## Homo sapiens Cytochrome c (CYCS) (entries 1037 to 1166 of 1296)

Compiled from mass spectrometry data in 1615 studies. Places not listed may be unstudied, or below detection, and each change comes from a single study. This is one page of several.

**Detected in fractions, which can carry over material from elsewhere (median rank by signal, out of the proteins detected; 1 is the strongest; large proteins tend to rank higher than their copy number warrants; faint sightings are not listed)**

• retinal pigment epithelium, mitochondria-enriched fraction | #980 of 4100 (1 study)
• ascites, extracellular vesicles | #840 of 2900 (1 study)
• BEAS-2B cells, nucleus | #970 of 3600 (1 study)
• spinal cord, synaptoneurosomes | #1300 of 5500 (1 study)
• foreskin fibroblasts, cytoplasm | #1400 of 5900 (1 study)
• HEK293 cells, soluble fraction | #1300 of 4300 (1 study)
• LAPC-4 cells, extracellular vesicles | #1600 of 5600 (1 study)
• A549 cells, early endosomes (Homo sapiens with Influenza A virus) | #2000 of 7400 (1 study)
• A549 cells, late endosomes (Homo sapiens with Influenza A virus) | #2000 of 7200 (1 study)

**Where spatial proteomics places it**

• mitochondrion | U2OS cells, Flp-In 293 cells, MRC-5 cells, fibroblasts, liver, HEK293 cells, SGBS adipocytes, THP-1 cells, iNeurons, iPSC-CMs, CFBE41o- cells

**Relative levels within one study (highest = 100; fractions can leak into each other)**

• autonomic ganglia cancer cell lines 100, prostate cancer cell lines 82, skin cancer cell lines 65, upper aerodigestive tract cancer cell lines 60, down to kidney cancer cell lines 31
• SK-BR-3 cells 100, BT-549 cells 57, LCC2 cells 45, MCF7 cells 42, down to HCC1569 cells 35
• MDA-MB-157 cells 100, SUM149PT cells 80, T47D cells 66, MCF7 cells 40, down to HCC1143 cells 28
• hepatocytes 100, Kupffer cells 56, liver sinusoidal endothelial cells 46, hepatic stellate cells 23
• induced pluripotent stem cells 100, foreskin fibroblasts 73, embryoid bodies 48
• induced pluripotent stem cells 100, RKO cells 69, HT-29 cells 45
• embryonic stem cells 100, embryoid bodies 65, foreskin fibroblasts 48
• embryonic stem cells 100, embryoid bodies 57, foreskin fibroblasts 41
• NB4 cells 100, OCI-AML2 cells 78, MM1 cells 78, MV4-11 cells 77, down to ME-1 cells 30
• SK-MEL-3 cells 100, RPMI-7951 cells 35, G-361 cells 28, SK-MEL-1 cells 21, down to SH-4 cells 18
• SU.86.86 cells 100, KYSE-270 cells 54, COR-L24 cells 26, TT cells 25
• 2102Ep cells 100, embryonic stem cells 96, foreskin fibroblasts 45
• fractions of trophectoderm stem cells: whole 100, nanovesicles 43, extracellular vesicles 23
• HepG2 cells 100, SNU-182 cells 99, Huh7 cells 92, PLC/PRF/5 cells 88, down to Hep3B cells 47
• K562 cells 100, NCI-H2030 cells 86, BLM cells 72, NCI-H1975 cells 62, down to Jurkat cells 24
• MM.1S cells extracellular vesicles 100, H929 cells extracellular vesicles 12, U266 cells extracellular vesicles 6
• SW1990 cells 100, PANC-1 cells 35, HPAC cells 34, Panc 10.05 cells 30, down to AsPC-1 cells 12
• HepG2 cells 100, SNU-182 cells 99, Huh7 cells 91, PLC/PRF/5 cells 87, down to PH5CH-LTm cells 41
• NCI-H23 cells culture medium 100, NCI-H1975 cells culture medium 70, NCI-H1437 cells culture medium 41
• pancreatic stellate cells 100, PANC-1 and stellate cell co-culture 45, PANC-1 cells 43
• pancreatic stellate cells 100, PANC-1 and stellate cell co-culture 34, PANC-1 cells 27
• OVSAHO cells 100, A2780 cells 75, JHOC-5 cells 63, IGROV1 cells 54, down to SK-OV-3 cells 21
• bone marrow reticulocytes 100
• gastric tumor tissue 100, gastric tumor tissue immune cells 47, gastric tumor stroma 37
• K562 cells 100, NOMO-1 cells 69, MOLM-16 cells 35
• fractions of aorta: heparin cation exchange peak 100, whole extract 22, anion exchange late peak 16
• fractions of MDA-MB-231 cells: motile vesicles 100, blebbisomes 47, large extracellular vesicles 14, small extracellular vesicles 1

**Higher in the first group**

• influenza A virus infection (18 h) vs mock, in human A549 cells: 1.5× (n=3)
• adrenocortical tumour vs normal adrenal tissue, in adrenal gland tissue from children: 1.7× (n=32)
• about 26 weeks vs about 20 weeks of gestation, in albumin-depleted amniotic fluid from pregnant women: 1.3× (n=7)
• about 31-33 weeks vs about 20 weeks of gestation, in albumin-depleted amniotic fluid from pregnant women: 1.4× (n=7)
• osteogenic induction for 14 days vs growth medium (day 0), mock control cells, in human ASC/TERT1 adipose-derived mesenchymal stem cells carrying an empty vector: 1.9× (n=3)
• osteogenic induction for 14 days vs growth medium (day 0), control shRNA cells, in human ASC/TERT1 adipose-derived mesenchymal stem cells carrying a control shRNA vector: 2.1× (n=3)
• 24 h after induction vs uninduced, both DMSO vehicle, in chromatin fraction of human BLaER1 cells: 2.3× (n=3)
• DZNep vs vehicle, mock-infected, in primary normal human bronchial epithelial cells (NHBE) grown in culture: 1.5× (n=6)
• RS-35d (20 µM, 24 h) vs DMSO vehicle, in human BxPC-3 pancreatic ductal adenocarcinoma cells: 1.6× (n=3)
• ERRα shRNA knockdown vs control shRNA, in human Caki-1 clear cell renal carcinoma cells: 1.8× (n=3)
• directed maturation protocol vs serum-free protocol, in human pluripotent stem cell-derived cardiac organoids: 1.7× (n=4)
• wild-type anastellin (30 µM, 24 h) vs untreated, in conditioned basal media from primary human coronary artery smooth muscle cells: 2.2× (n=3)
• Plasmax vs DMEM culture medium, in human CRL-1620 brain cancer cells: 2.5× (n=3)
• conversion into adipocyte-like cells vs non-converted fibroblasts, in normal human dermal fibroblasts cultured in vitro: 2× (n=6)
• rosiglitazone vs solvent control, in adipocytes differentiated in culture from stromal vascular fraction cells of human subcutaneous adipose tissue: 5.3× (n=7)
• Barrett's esophagus vs normal esophagus, in esophageal biopsies from humans: 3.3× (n=5)
• STIL vs FOXJ1-negative epithelium, in laser-microdissected epithelial cells from human fallopian tube lesions and high-grade serous carcinoma: 1.8× (n=8)
• p53 signature vs FOXJ1-negative epithelium, in laser-microdissected epithelial cells from human fallopian tube lesions and high-grade serous carcinoma: 1.9× (n=5)
• MG132 vs untreated, in wild type, in human HEK293 cells: 1.9× (n=3)
• COX6B1 knockout vs wild type, in human HEK293 cells: 2× (n=3)
• hypoxia (1% O2, 1 week) vs normoxia (21% O2), in human HEK293 wild-type cells: 2.5× (n=3)
• cysteine-free vs cysteine-containing medium, LRRC58 siRNA, in human HEK293T cells: 1.8× (n=3)
• 10 µM tebufenpyrad vs DMSO solvent control, 24 h, in culture medium of differentiated human HepaRG cells: 3.3× (n=3)
• HCMV infection (72 h) vs mock, in wild-type cells, in human HFF-1 foreskin fibroblasts: 1.6× (n=4)
• HCMV infection (48 h) vs mock, in ZAP knockout cells, in human HFF-1 foreskin fibroblasts: 1.6× (n=4)
• HCMV infection (72 h) vs mock, in ZAP knockout cells, in human HFF-1 foreskin fibroblasts: 2× (n=4)
• narciclasine (24 h) vs DMSO, in human HMC3 microglial cells: 1.8× (n=3)
• PHD2 and GSTP1 double knockout vs control, in human HT29 colorectal cancer cells: 1.6× (n=3)
• 5 uM alpha-amanitin (24 h) vs DMSO control, in secretome (conditioned medium) of human Huh-7 cells: 1.3× (n=2)
• day 1 vs day 0 of neuronal differentiation, in H9 human embryonic stem cells differentiating into induced neurons by NGN2 induction: 1.6× (n=2)
• day 2 vs day 0 of neuronal differentiation, in H9 human embryonic stem cells differentiating into induced neurons by NGN2 induction: 1.4× (n=2)
• day 4 vs day 0 of neuronal differentiation, in H9 human embryonic stem cells differentiating into induced neurons by NGN2 induction: 1.3× (n=2)
• day 10 vs day 0 of neuronal differentiation, in H9 human embryonic stem cells differentiating into induced neurons by NGN2 induction: 1.4× (n=2)
• day 12 vs day 0 of neuronal differentiation, in H9 human embryonic stem cells differentiating into induced neurons by NGN2 induction: 1.5× (n=2)
• day 40 neurons vs undifferentiated iPSCs, in human iPSC-derived NGN2-induced glial-free excitatory neurons (igNeurons) differentiated from iPSCs: 3.4× (n=3)
• aneurysm tissue without thrombus vs control aorta, in infrarenal abdominal aorta tissue from human adults: 2.2× (n=5)
• day 60 vs day 5 of maturation, wild type, in human iPSC-derived cardiomyocytes: 3.1× (n=3)
• day 60 vs day 5 of maturation, cTnC D65A mutant, in human iPSC-derived cardiomyocytes: 3.6× (n=3)
• passage 0 vs day 17 of differentiation, in human induced pluripotent stem cells differentiated into keratinocytes in culture: 1.6× (n=5)
• IFNγ plus LPS (48 h) vs untreated, in macrophages differentiated from human induced pluripotent stem cells: 1.6× (n=3)
• day 1 vs day 0 of doxycycline-induced NGN3 differentiation, in human NGN3-inducible iPSC-derived neurons (NGN3m line) differentiated in culture: 1.9× (n=3)
• day 3 vs day 0 of doxycycline-induced NGN3 differentiation, in human NGN3-inducible iPSC-derived neurons (NGN3m line) differentiated in culture: 1.9× (n=3)
• day 5 vs day 0 of doxycycline-induced NGN3 differentiation, in human NGN3-inducible iPSC-derived neurons (NGN3m line) differentiated in culture: 1.9× (n=3)
• day 17 of differentiation vs day 0 iPSCs, in human Ff-I01 iPSCs differentiated into hepatocyte-like cells in 2D culture: 1.5× (n=2)
• day 21 of differentiation vs day 0 iPSCs, in human Ff-I01 iPSCs differentiated into hepatocyte-like cells in 2D culture: 1.6× (n=3)
• basal-out suspension culture vs Matrigel culture, both in differentiation medium for 6 days, in human jejunal enteroids derived from adult stem cells: 1.8× (n=4)
• apical-out suspension culture vs Matrigel culture, both in differentiation medium for 6 days, in human jejunal enteroids derived from adult stem cells: 1.7× (n=4)
• PMA vs untreated, in SNORD127-inactivated cells, in human K562 cells with SNORD127 gene inactivated: 2.3× (n=3)
• PMA vs untreated, in SNORD98-inactivated cells, in human K562 cells with SNORD98 gene inactivated: 1.7× (n=4)
• PMA vs untreated, in SNORD91A-inactivated cells, in human K562 cells with SNORD91A gene inactivated: 1.8× (n=4)
• chromophobe renal cell carcinoma tumour vs adjacent healthy kidney tissue, in adjacent non-tumour kidney tissue from patients with chromophobe renal cell carcinoma: 4.4× (n=10)
• LNCaP prostate cancer cells vs benign RWPE-1 cells, both in MEM, in human LNCaP prostate cancer cells vs human RWPE-1 benign prostate epithelial cells: 1.8× (n=3)
• fibrotic uninvolved airways vs non-fibrotic control airways, in airway cells laser-microdissected from human lung tissue sections: 1.5× (n=6)
• fibrotic honeycomb airways vs non-fibrotic control airways, in airway cells laser-microdissected from human lung tissue sections: 1.6× (n=6)
• TGF-β1 (10 days) vs untreated, in human MCF10A cells: 1.3× (n=2)
• ruxolitinib vs untreated, both in hypoxia (1% O2), in mitochondria isolated from human MCF-7 cells: 1.7×
• CD44 siRNA knockdown vs control, in human MDA-MB-231 breast cancer cells: 1.3× (n=3)
• palbociclib (7 days) vs DMSO, in serum-free culture medium of human MDA-MB-231 breast cancer cells: 1.8× (n=3)
• PMA (96 h) vs untreated, in human MO3.13 oligodendroglial cell line: 2.1× (n=3)
• M1 polarization (LPS + IFN-gamma) vs M2 polarization (IL-4 + IL-13), in in vitro polarized macrophages derived from blood monocytes of healthy donors: 1.7× (n=3)
• IGF1 supplementation vs none, day 7 of differentiation, in primary human myotubes differentiated in culture from skeletal muscle myoblasts in serum-free medium: 1.5× (n=4)
• IGF1 supplementation vs none, day 8 of differentiation, in primary human myotubes differentiated in culture from skeletal muscle myoblasts in serum-free medium: 1.5× (n=4)
• IGF1 supplementation vs none, day 10 of differentiation, in primary human myotubes differentiated in culture from skeletal muscle myoblasts in serum-free medium: 1.7× (n=4)
• radioresistant OE33R vs parental radiosensitive OE33P, in human OE33 oesophageal adenocarcinoma cells: 1.6× (n=4)
• day 59 duct-like organoids vs day 13 pancreatic progenitors, in pancreatic cells differentiated in vitro from human embryonic stem cell line HUES8: 1.9× (n=3)
• 500 nM brequinar (7 days) vs DMSO, in human PaTu-8902 pancreatic cancer cells: 1.5× (n=3)
• 5 uM brequinar (7 days) vs DMSO, in human PaTu-8902 pancreatic cancer cells: 1.8× (n=3)
• 5 uM brequinar (24 h) vs DMSO, in human PaTu-8988T pancreatic cancer cells: 1.4× (n=3)
• compound T (48 h) vs DMSO, in human PC3 cells: 1.7× (n=3)
• Sjögren's disease vs healthy controls, in saliva of adult women: 4.5× (n=19)
• differentiated vs undifferentiated, wild type, in human SH-SY5Y neuroblastoma cells: 1.8× (n=3)
• retinoic acid in 10% FBS for 6 days vs undifferentiated, in human SH-SY5Y neuroblastoma cells: 1.7× (n=3)
• retinoic acid then retinoic acid plus TPA in 10% FBS for 6 days vs undifferentiated, in human SH-SY5Y neuroblastoma cells: 2.3× (n=3)
• retinoic acid in 3% FBS for 6 days vs undifferentiated, in human SH-SY5Y neuroblastoma cells: 2.5× (n=3)
• differentiation for 10 days vs undifferentiated, wild type, in human SH-SY5Y neuroblastoma cells: 1.5× (n=3)
• long-term endurance training vs untrained, in men, in vastus lateralis skeletal muscle of adult men: 1.4× (n=9)
• long-term endurance training vs untrained, in women, in vastus lateralis skeletal muscle of adult women: 1.6× (n=8)
• MPP8 knockout vs non-targeting control, in human SK-N-BE2 neuroblastoma cells expressing Cas9: 1.7× (n=3)
• FB23-2 (8 µM, 24 h) vs DMSO, in patient-derived SU-DIPGXIII diffuse midline glioma cells: 2.8× (n=3)
• oxaliplatin vs untreated, both with OGT knockdown, in human SW620 colorectal cancer cells: 1.6× (n=3)
• chronic vs acute stimulation at day 8, in in vitro stimulated primary human T cells: 1.7× (n=3)
• day 60 vs day 40, in intact dorsal forebrain-enriched telencephalic organoids grown from human H9 embryonic stem cells: 1.5× (n=3)
• TNF plus cycloheximide (24 h) vs before treatment, in culture supernatant of human THP-1 cells: 2× (n=4)
• PMA-differentiated M0 macrophages vs undifferentiated THP-1 monocytes, in PMA-differentiated human THP-1 macrophages vs human THP-1 cells: 2.1× (n=3)
• squamous cell carcinoma vs basal cell carcinoma, in tumour interstitial fluid from human skin tumour biopsies: 2.3× (n=7)
• reconditioning with whole blood vs decellularized, in tissue-engineered human veins: 2.2× (n=15)

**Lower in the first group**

• Crohn's disease affected area vs control, in ascending colon biopsies from pediatric patients: 2.1× (n=32)
• SARS-CoV-2 infection vs mock, in primary human brain astrocytes cultured from healthy cortical tissue: 1.4× (n=3)
• HIV-1 and SARS-CoV-2 co-infection vs mock, in primary human brain astrocytes cultured from healthy cortical tissue: 1.4× (n=3)
• 7 days storage vs immediate processing, citrate tube, in large extracellular vesicles isolated from blood plasma of healthy adults: 6.8× (n=3)
• development group (neonates and infants) vs children and adults, in brain microvessels isolated from post-mortem human cortex: 3.5× (n=10)
• day 25 vs day 0 of differentiation, in human cerebral organoids derived from stem cells: 1.6× (n=4)
• day 43 vs day 0 of differentiation, in human cerebral organoids derived from stem cells: 1.9× (n=4)